# Human HEK293T cells after four days of mild heat stress at 39 °C compared with 37 °C (rows 1–252 of 1515)

Wild-type human HEK293T cells were kept at 39 °C for four days and compared with cells grown at 37 °C. This chronic, sublethal heat stress engages the heat shock factor HSF1. Cells adapt to it by growing larger and increasing translation.

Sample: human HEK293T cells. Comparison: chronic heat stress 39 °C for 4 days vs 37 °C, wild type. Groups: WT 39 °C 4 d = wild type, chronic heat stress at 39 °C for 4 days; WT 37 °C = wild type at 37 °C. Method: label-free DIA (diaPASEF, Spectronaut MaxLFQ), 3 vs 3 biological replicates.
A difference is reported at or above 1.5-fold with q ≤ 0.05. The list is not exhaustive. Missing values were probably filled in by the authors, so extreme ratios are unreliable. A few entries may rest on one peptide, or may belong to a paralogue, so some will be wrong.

Of 7943 proteins compared, 844 were higher and 671 lower in “WT 39 °C 4 d” than in “WT 37 °C”.

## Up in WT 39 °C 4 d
CCDC102A (Coiled-coil domain-containing protein 102A): 9.7-fold, 3/3 agree; SLIT2 (Slit homolog 2 protein): 8.4-fold, 3/3 agree; CD82 (CD82 antigen): 7.8-fold, 3/3 agree; ART5 (Ecto-ADP-ribosyltransferase 5): 7.1-fold, 3/3 agree; ACTA2 (Actin, aortic smooth muscle): 6.7-fold, 3/3 agree; ATF6B (Cyclic AMP-dependent transcription factor ATF-6 beta): 5.9-fold, 3/3 agree; SPA17 (Sperm surface protein Sp17): 5.6-fold, 3/3 agree; CBX3 (Chromobox protein homolog 3): 4.9-fold, 3/3 agree; PBXIP1 (Pre-B-cell leukemia transcription factor-interacting protein 1): 4.9-fold, 3/3 agree; PTCD2 (Pentatricopeptide repeat-containing protein 2, mitochondrial): 4.8-fold, 3/3 agree; HSPB1 (Heat shock protein beta-1): 4.7-fold, 3/3 agree; HMGN3 (High mobility group nucleosome-binding domain-containing protein 3): 4.7-fold, 3/3 agree; PIGN (GPI ethanolamine phosphate transferase 1): 4.6-fold, 3/3 agree; RBM18 (Probable RNA-binding protein 18): 4.5-fold, 3/3 agree; FBLN1 (Fibulin-1): 4.2-fold, 3/3 agree; MAGED4 (Melanoma-associated antigen D4): 4.1-fold, 3/3 agree; COL6A2 (Collagen alpha-2(VI) chain): 4.1-fold, 3/3 agree; CTSV (Cathepsin L2): 4.1-fold, 3/3 agree; HOXC9 (Homeobox protein Hox-C9): 4.1-fold, 3/3 agree; LGALS3BP (Galectin-3-binding protein): 4-fold, 3/3 agree; LRRC8E (Volume-regulated anion channel subunit LRRC8E): 4-fold, 3/3 agree.
LGALS1 (Galectin-1): 3.9-fold, 3/3 agree; SMURF2 (E3 ubiquitin-protein ligase SMURF2): 3.9-fold, 3/3 agree; MEGF8 (Multiple epidermal growth factor-like domains protein 8): 3.8-fold, 3/3 agree; FGFR1 (Fibroblast growth factor receptor 1): 3.8-fold, 3/3 agree; CDKN1A (Cyclin-dependent kinase inhibitor 1): 3.7-fold, 3/3 agree; SPINT2 (Kunitz-type protease inhibitor 2): 3.5-fold, 3/3 agree; IL17RA (Interleukin-17 receptor A): 3.5-fold, 3/3 agree; VCAN (Versican core protein): 3.5-fold, 3/3 agree; KLF13 (Krueppel-like factor 13): 3.4-fold, 3/3 agree; COL2A1 (Collagen alpha-1(II) chain): 3.4-fold, 3/3 agree; KHDRBS2 (KH domain-containing, RNA-binding, signal transduction-associated protein 2): 3.3-fold, 3/3 agree; CYBRD1 (Plasma membrane ascorbate-dependent reductase CYBRD1): 3.3-fold, 3/3 agree; SLC25A33 (Solute carrier family 25 member 33): 3.3-fold, 3/3 agree; HOXA5 (Homeobox protein Hox-A5): 3.2-fold, 3/3 agree; ZNF503 (Zinc finger protein 503): 3.2-fold, 3/3 agree; CERCAM (Inactive glycosyltransferase 25 family member 3): 3.2-fold, 3/3 agree; TPP1 (Tripeptidyl-peptidase 1): 3.2-fold, 3/3 agree; WWTR1 (WW domain-containing transcription regulator protein 1): 3.2-fold, 3/3 agree; HOXA11 (Homeobox protein Hox-A11): 3.2-fold, 3/3 agree; HPSE (Heparanase): 3.2-fold, 3/3 agree; MANEAL (Glycoprotein endo-alpha-1,2-mannosidase-like protein): 3.2-fold, 3/3 agree.
PPDPF (Pancreatic progenitor cell differentiation and proliferation factor): 3.2-fold, 3/3 agree; NPC2 (NPC intracellular cholesterol transporter 2): 3.1-fold, 3/3 agree; GM2A (Ganglioside GM2 activator): 3.1-fold, 3/3 agree; S100PBP (S100P-binding protein): 3.1-fold, 3/3 agree; CUEDC2 (CUE domain-containing protein 2): 3.1-fold, 3/3 agree; HLA-DMB (HLA class II histocompatibility antigen, DM beta chain): 3.1-fold, 3/3 agree; TNFRSF10B (Tumor necrosis factor receptor superfamily member 10B): 3.1-fold, 3/3 agree; GPC3 (Glypican-3): 3.1-fold, 3/3 agree; MAF (Transcription factor Maf): 3.1-fold, 3/3 agree; DNAJB9 (DnaJ homolog subfamily B member 9): 3.1-fold, 3/3 agree; SPARC (SPARC): 3-fold, 3/3 agree; DEPDC1 (DEP domain-containing protein 1A): 3-fold, 3/3 agree; LAMB2 (Laminin subunit beta-2): 3-fold, 3/3 agree; SLC25A42 (Mitochondrial coenzyme A transporter SLC25A42): 3-fold, 3/3 agree; PABIR2 (PABIR family member 2): 3-fold, 3/3 agree; FRRS1 (Ferric-chelate reductase 1): 3-fold, 3/3 agree; NPTX1 (Neuronal pentraxin-1): 3-fold, 3/3 agree; P4HA2 (Prolyl 4-hydroxylase subunit alpha-2): 2.9-fold, 3/3 agree; DAPK1 (Death-associated protein kinase 1): 2.9-fold, 3/3 agree; DMAC1 (Distal membrane-arm assembly complex protein 1): 2.9-fold, 3/3 agree; APOL2 (Apolipoprotein L2): 2.9-fold, 3/3 agree.
PAM (Peptidyl-glycine alpha-amidating monooxygenase): 2.9-fold, 3/3 agree; RNF4 (E3 ubiquitin-protein ligase RNF4): 2.9-fold, 3/3 agree; CD70 (CD70 antigen): 2.9-fold, 3/3 agree; TMT1A (Thiol S-methyltransferase TMT1A): 2.9-fold, 3/3 agree; GGT3P/GGT1 (Putative glutathione hydrolase 3 proenzyme): 2.8-fold, 3/3 agree; SFXN5 (Sideroflexin-5): 2.8-fold, 3/3 agree; KREMEN1 (Kremen protein 1): 2.8-fold, 3/3 agree; APOBEC3B (DNA dC->dU-editing enzyme APOBEC-3B): 2.8-fold, 3/3 agree; EIF4A2 (Eukaryotic initiation factor 4A-II): 2.8-fold, 3/3 agree; PEDS1 (Plasmanylethanolamine desaturase 1): 2.8-fold, 3/3 agree; HLA-DQB1 (HLA class II histocompatibility antigen, DQ beta 1 chain): 2.8-fold, 3/3 agree; BAX (Apoptosis regulator BAX): 2.8-fold, 3/3 agree; HLA-DPA1 (HLA class II histocompatibility antigen, DP alpha 1 chain): 2.8-fold, 3/3 agree; SMPD1 (Sphingomyelin phosphodiesterase): 2.8-fold, 3/3 agree; TIMP1 (Metalloproteinase inhibitor 1): 2.8-fold, 3/3 agree; RD3L (Protein RD3-like): 2.7-fold, 3/3 agree; B2M (Beta-2-microglobulin): 2.7-fold, 3/3 agree; FOXC1 (Forkhead box protein C1): 2.7-fold, 3/3 agree; TMBIM6 (Bax inhibitor 1): 2.7-fold, 3/3 agree; FSTL1 (Follistatin-related protein 1): 2.7-fold, 3/3 agree; MMP24OS (Protein MMP24OS): 2.7-fold, 3/3 agree.
CNTN1 (Contactin-1): 2.7-fold, 3/3 agree; MOCS1 (Molybdenum cofactor biosynthesis protein 1): 2.7-fold, 3/3 agree; HOXC8 (Homeobox protein Hox-C8): 2.7-fold, 3/3 agree; PEX13 (Peroxisomal membrane protein PEX13): 2.7-fold, 3/3 agree; ARID5B (AT-rich interactive domain-containing protein 5B): 2.7-fold, 3/3 agree; CD46 (Membrane cofactor protein): 2.7-fold, 3/3 agree; CRELD1 (Protein disulfide isomerase CRELD1): 2.7-fold, 3/3 agree; PDK2 ([Pyruvate dehydrogenase (acetyl-transferring)] kinase isozyme 2, mitochondrial): 2.7-fold, 3/3 agree; EGFL7 (Epidermal growth factor-like protein 7): 2.7-fold, 3/3 agree; CHPF2 (Chondroitin sulfate glucuronyltransferase): 2.6-fold, 3/3 agree; ANKIB1 (Ankyrin repeat and IBR domain-containing protein 1): 2.6-fold, 3/3 agree; RAB27A (Ras-related protein Rab-27A): 2.6-fold, 3/3 agree; CTSL (Procathepsin L): 2.6-fold, 3/3 agree; CTSB (Cathepsin B): 2.6-fold, 3/3 agree; HOXB6 (Homeobox protein Hox-B6): 2.6-fold, 3/3 agree; POLD4 (DNA polymerase delta subunit 4): 2.6-fold, 3/3 agree; RTN1 (Reticulon-1): 2.6-fold, 3/3 agree; MFF (Mitochondrial fission factor): 2.6-fold, 3/3 agree; NGRN (Neugrin): 2.6-fold, 3/3 agree; PCDHGC3 (Protocadherin gamma-C3): 2.6-fold, 3/3 agree; SESN3 (Sestrin-3): 2.6-fold, 3/3 agree.
SERPINI1 (Neuroserpin): 2.6-fold, 3/3 agree; SERPINH1 (Serpin H1): 2.6-fold, 3/3 agree; IKBIP (Inhibitor of nuclear factor kappa-B kinase-interacting protein): 2.6-fold, 3/3 agree; SMPDL3A (Cyclic GMP-AMP phosphodiesterase SMPDL3A): 2.6-fold, 3/3 agree; GBA2 (Non-lysosomal glucosylceramidase): 2.5-fold, 3/3 agree; TFAP2A (Transcription factor AP-2-alpha): 2.5-fold, 3/3 agree; SLC25A29 (Mitochondrial basic amino acids transporter): 2.5-fold, 3/3 agree; SAMD11 (Sterile alpha motif domain-containing protein 11): 2.5-fold, 3/3 agree; RECK (Reversion-inducing cysteine-rich protein with Kazal motifs): 2.5-fold, 3/3 agree; IFITM1/IFITM3/IFITM2 (Interferon-induced transmembrane protein 1): 2.5-fold, 3/3 agree; CAVIN1 (Caveolae-associated protein 1): 2.5-fold, 3/3 agree; HSBP1 (Heat shock factor-binding protein 1): 2.5-fold, 3/3 agree; HLA-DRB1 (HLA class II histocompatibility antigen, DRB1 beta chain): 2.5-fold, 3/3 agree; TMEM258 (Dolichyl-diphosphooligosaccharide--protein glycosyltransferase subunit TMEM258): 2.5-fold, 3/3 agree; XKR8 (XK-related protein 8): 2.5-fold, 3/3 agree; SLC12A4 (Solute carrier family 12 member 4): 2.5-fold, 3/3 agree; ENSEMBL:ENSBTAP00000038329 (taurus) 9 kDa protein): 2.5-fold, 3/3 agree; LRP6 (Low-density lipoprotein receptor-related protein 6): 2.5-fold, 3/3 agree; TMEM141 (Transmembrane protein 141): 2.5-fold, 3/3 agree; JARID2 (Protein Jumonji): 2.4-fold, 3/3 agree; RNF150 (RING finger protein 150): 2.4-fold, 3/3 agree.

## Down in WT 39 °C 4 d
SLC7A11 (Cystine/glutamate transporter): 17-fold, 3/3 agree; YDJC (Carbohydrate deacetylase): 12-fold, 3/3 agree; R3HDM4 (R3H domain-containing protein 4): 11-fold, 3/3 agree; NACAD (NAC-alpha domain-containing protein 1): 9.4-fold, 3/3 agree; ALDH1L2 (Mitochondrial 10-formyltetrahydrofolate dehydrogenase): 8-fold, 3/3 agree; ASNS (Asparagine synthetase [glutamine-hydrolyzing]): 8-fold, 3/3 agree; RBM3 (RNA-binding protein 3): 7.7-fold, 3/3 agree; CDO1 (Cysteine dioxygenase type 1): 6.2-fold, 3/3 agree; EIF4EBP1 (Eukaryotic translation initiation factor 4E-binding protein 1): 5.5-fold, 3/3 agree; ATRIP (ATR-interacting protein): 5.5-fold, 3/3 agree; CTH (Cystathionine gamma-lyase): 5.2-fold, 3/3 agree; SLC43A1 (Large neutral amino acids transporter small subunit 3): 5-fold, 3/3 agree; DPYS (Dihydropyrimidinase): 4.9-fold, 3/3 agree; ACADL (Long-chain specific acyl-CoA dehydrogenase, mitochondrial): 4.9-fold, 3/3 agree; RLIG1 (RNA ligase 1): 4.7-fold, 3/3 agree; TXNRD3 (Thioredoxin reductase 3): 4.5-fold, 3/3 agree; NUDT6 (Nucleoside diphosphate-linked moiety X motif 6): 3.8-fold, 3/3 agree; DCAF16 (DDB1- and CUL4-associated factor 16): 3.8-fold, 3/3 agree; ZFAND1 (AN1-type zinc finger protein 1): 3.8-fold, 3/3 agree; RADX (RPA-related protein RADX): 3.8-fold, 3/3 agree.
PUSL1 (tRNA pseudouridine synthase-like 1): 3.7-fold, 3/3 agree; HSD11B2 (11-beta-hydroxysteroid dehydrogenase type 2): 3.7-fold, 3/3 agree; YAE1 (Protein YAE1 homolog): 3.7-fold, 3/3 agree; DPH1 (2-(3-amino-3-carboxypropyl)histidine synthase subunit 1): 3.7-fold, 3/3 agree; ZNF239 (Zinc finger protein 239): 3.7-fold, 3/3 agree; PHYKPL (5-phosphohydroxy-L-lysine phospho-lyase): 3.7-fold, 3/3 agree; ARID4A (AT-rich interactive domain-containing protein 4A): 3.7-fold, 3/3 agree; ACAD8 (Isobutyryl-CoA dehydrogenase, mitochondrial): 3.7-fold, 3/3 agree; BCAT1 (Branched-chain-amino-acid aminotransferase, cytosolic): 3.6-fold, 3/3 agree; NFKBIL1 (NF-kappa-B inhibitor-like protein 1): 3.6-fold, 3/3 agree; CDKN2AIPNL (CDKN2AIP N-terminal-like protein): 3.5-fold, 3/3 agree; ATF3 (Cyclic AMP-dependent transcription factor ATF-3): 3.4-fold, 3/3 agree; DPH2 (2-(3-amino-3-carboxypropyl)histidine synthase subunit 2): 3.4-fold, 3/3 agree; NT5C (5'(3')-deoxyribonucleotidase, cytosolic type): 3.4-fold, 3/3 agree; RPS6KB2 (Ribosomal protein S6 kinase beta-2): 3.4-fold, 3/3 agree; LIG1 (DNA ligase 1): 3.3-fold, 3/3 agree; PSAT1 (Phosphoserine aminotransferase): 3.3-fold, 3/3 agree; DHFR (Dihydrofolate reductase): 3.3-fold, 3/3 agree; PPP1R14B (Protein phosphatase 1 regulatory subunit 14B): 3.3-fold, 3/3 agree; PTP4A1 (Protein tyrosine phosphatase type IVA 1): 3.2-fold, 3/3 agree.
PRMT9 (Protein arginine N-methyltransferase 9): 3.2-fold, 3/3 agree; TP53 (Cellular tumor antigen p53): 3.1-fold, 3/3 agree; RNF126 (E3 ubiquitin-protein ligase RNF126): 3.1-fold, 3/3 agree; ZHX1-C8orf76/C8orf76 (Zinc fingers and homeoboxes protein 1, isoform 2): 3-fold, 3/3 agree; ENOSF1 (Mitochondrial enolase superfamily member 1): 3-fold, 3/3 agree; MYO5C (Unconventional myosin-Vc): 3-fold, 3/3 agree; PPP1R3E (Protein phosphatase 1 regulatory subunit 3E): 3-fold, 3/3 agree; ZCCHC3 (Zinc finger CCHC domain-containing protein 3): 3-fold, 3/3 agree; CAMKK1 (Calcium/calmodulin-dependent protein kinase kinase 1): 3-fold, 3/3 agree; ZFYVE26 (Zinc finger FYVE domain-containing protein 26): 3-fold, 3/3 agree; ANKRD16 (Ankyrin repeat domain-containing protein 16): 3-fold, 3/3 agree; ATM (Serine-protein kinase ATM): 3-fold, 3/3 agree; SETD4 (SET domain-containing protein 4): 2.9-fold, 3/3 agree; PUS7 (Pseudouridylate synthase 7 homolog): 2.9-fold, 3/3 agree; ENSEMBL:ENSBTAP00000024146 (taurus) similar to alpha-2-macroglobulin isoform 1): 2.8-fold, 3/3 agree; SLC38A1 (Sodium-coupled neutral amino acid symporter 1): 2.8-fold, 3/3 agree; PGGHG (Protein-glucosylgalactosylhydroxylysine glucosidase): 2.8-fold, 3/3 agree; SLC3A2 (Amino acid transporter heavy chain SLC3A2): 2.8-fold, 3/3 agree; CHDH (Choline dehydrogenase, mitochondrial): 2.8-fold, 3/3 agree; GARS1 (Glycine--tRNA ligase): 2.7-fold, 3/3 agree.
ASS1 (Argininosuccinate synthase): 2.7-fold, 3/3 agree; DYNC2H1 (Cytoplasmic dynein 2 heavy chain 1): 2.7-fold, 3/3 agree; SLC7A5 (Large neutral amino acids transporter small subunit 1): 2.7-fold, 3/3 agree; DDX19B (ATP-dependent RNA helicase DDX19B): 2.7-fold, 3/3 agree; LCMT2 (tRNA wybutosine-synthesizing protein 4): 2.7-fold, 3/3 agree; YARS1 (Tyrosine--tRNA ligase, cytoplasmic): 2.6-fold, 3/3 agree; RBBP9 (Serine hydrolase RBBP9): 2.6-fold, 3/3 agree; LSM11 (U7 snRNA-associated Sm-like protein LSm11): 2.6-fold, 3/3 agree; GNL3 (Guanine nucleotide-binding protein-like 3): 2.6-fold, 3/3 agree; CAPG (Macrophage-capping protein): 2.6-fold, 3/3 agree; ALKBH3 (Alpha-ketoglutarate-dependent dioxygenase alkB homolog 3): 2.6-fold, 3/3 agree; NLN (Neurolysin, mitochondrial): 2.6-fold, 3/3 agree; IFRD1 (Interferon-related developmental regulator 1): 2.6-fold, 3/3 agree; RABEPK (Rab9 effector protein with kelch motifs): 2.5-fold, 3/3 agree; PSPH (Phosphoserine phosphatase): 2.5-fold, 3/3 agree; RGPD8 (RANBP2-like and GRIP domain-containing protein 8): 2.5-fold, 3/3 agree; TSEN2 (tRNA-splicing endonuclease subunit Sen2): 2.5-fold, 3/3 agree; UBLCP1 (Ubiquitin-like domain-containing CTD phosphatase 1): 2.5-fold, 3/3 agree; ACY1 (Aminoacylase-1): 2.5-fold, 3/3 agree; NOP53 (Ribosome biogenesis protein NOP53): 2.5-fold, 3/3 agree.
GALT (Galactose-1-phosphate uridylyltransferase): 2.5-fold, 3/3 agree; SLC7A1 (High affinity cationic amino acid transporter 1): 2.4-fold, 3/3 agree; ENSEMBL:ENSBTAP00000037665 (taurus) similar to Pregnancy zone protein, partial): 2.4-fold, 3/3 agree; DYNC2I1 (Cytoplasmic dynein 2 intermediate chain 1): 2.4-fold, 3/3 agree; SRM (Spermidine synthase): 2.4-fold, 3/3 agree; PDCD2 (Programmed cell death protein 2): 2.4-fold, 3/3 agree; NEK3 (Serine/threonine-protein kinase Nek3): 2.4-fold, 3/3 agree; ACADS (Short-chain specific acyl-CoA dehydrogenase, mitochondrial): 2.4-fold, 3/3 agree; GLUL (Glutamine synthetase): 2.4-fold, 3/3 agree; TTN (Titin): 2.4-fold, 3/3 agree; FAM118A (Protein FAM118A): 2.3-fold, 3/3 agree; UNC5B (Netrin receptor UNC5B): 2.3-fold, 3/3 agree; ATP23 (Mitochondrial inner membrane protease ATP23 homolog): 2.3-fold, 3/3 agree; WRN (Bifunctional 3'-5' exonuclease/ATP-dependent helicase WRN): 2.3-fold, 3/3 agree; ADAT1 (tRNA-specific adenosine deaminase 1): 2.3-fold, 3/3 agree; SLX9 (Ribosome biogenesis protein SLX9 homolog): 2.3-fold, 3/3 agree; ANKRD49 (Ankyrin repeat domain-containing protein 49): 2.3-fold, 3/3 agree; NSUN6 (tRNA (cytosine(72)-C(5))-methyltransferase NSUN6): 2.3-fold, 3/3 agree; MID1IP1 (Mid1-interacting protein 1): 2.3-fold, 3/3 agree; DYNC2I2 (Cytoplasmic dynein 2 intermediate chain 2): 2.3-fold, 3/3 agree.
MAPK12 (Mitogen-activated protein kinase 12): 2.3-fold, 3/3 agree; RIOK3 (Serine/threonine-protein kinase RIO3): 2.3-fold, 3/3 agree; METTL26 (Methyltransferase-like 26): 2.3-fold, 3/3 agree; CARMIL2 (Capping protein, Arp2/3 and myosin-I linker protein 2): 2.3-fold, 3/3 agree; NSUN5 (28S rRNA (cytosine-C(5))-methyltransferase): 2.3-fold, 3/3 agree; NMRAL1 (NmrA-like family domain-containing protein 1): 2.3-fold, 3/3 agree; IPO4 (Importin-4): 2.3-fold, 3/3 agree; XPA (DNA repair protein complementing XP-A cells): 2.3-fold, 3/3 agree; HGH1 (Protein HGH1 homolog): 2.3-fold, 3/3 agree; PDCD2L (Programmed cell death protein 2-like): 2.3-fold, 3/3 agree; GFUS (GDP-L-fucose synthase): 2.3-fold, 3/3 agree; PDK1 ([Pyruvate dehydrogenase (acetyl-transferring)] kinase isozyme 1, mitochondrial): 2.3-fold, 3/3 agree; CARS1 (Cysteine--tRNA ligase, cytoplasmic): 2.2-fold, 3/3 agree; IQCB1 (IQ calmodulin-binding motif-containing protein 1): 2.2-fold, 3/3 agree; SETMAR (Histone-lysine N-methyltransferase SETMAR): 2.2-fold, 3/3 agree; WARS1 (Tryptophan--tRNA ligase, cytoplasmic): 2.2-fold, 3/3 agree; SEMA4C (Semaphorin-4C): 2.2-fold, 3/3 agree; TTC27 (Tetratricopeptide repeat protein 27): 2.2-fold, 3/3 agree; PCK2 (Phosphoenolpyruvate carboxykinase [GTP], mitochondrial): 2.2-fold, 3/3 agree; MKNK1 (MAP kinase-interacting serine/threonine-protein kinase 1): 2.2-fold, 3/3 agree.
PMS1 (PMS1 protein homolog 1): 2.2-fold, 3/3 agree; RSL24D1 (Probable ribosome biogenesis protein RLP24): 2.2-fold, 3/3 agree; PMM2 (Phosphomannomutase 2): 2.2-fold, 3/3 agree; ZNF277 (Zinc finger protein 277): 2.2-fold, 3/3 agree; STC2 (Stanniocalcin-2): 2.2-fold, 3/3 agree; RNF141 (RING finger protein 141): 2.2-fold, 3/3 agree.

The small heat shock protein HSPB1 and the cell-cycle inhibitor CDKN1A (p21) rise, as do several secreted and extracellular-matrix proteins including FBLN1, COL6A2, VCAN and galectin-1. The cold-inducible RNA-binding protein RBM3 falls, as expected on warming. Amino acid synthesis and uptake proteins that are usually driven by ATF4 also fall, including ASNS, SLC7A11, CTH and ALDH1L2.